# BP0732, Exported protein, Bordetella pertussis

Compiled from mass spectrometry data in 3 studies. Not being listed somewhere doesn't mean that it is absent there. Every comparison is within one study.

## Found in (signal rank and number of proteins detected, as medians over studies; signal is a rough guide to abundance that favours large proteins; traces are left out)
cultured cells [#560 of 1400 (3 studies, 540 to 580)]

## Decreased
iron-depleted vs iron-replete medium, wild type [Bordetella pertussis Tohama I cultured in Steiner-Scholte medium]: 6.2x (n=4)
iron-depleted vs iron-replete medium, hfq mutant [Bordetella pertussis Tohama I cultured in Steiner-Scholte medium]: 8.5x (n=4)
JN1 rplN 5'-UTR mutant vs wild type [Bordetella pertussis Tohama I bacterial cells grown in Stainer-Scholte medium]: 1.9x (n=3)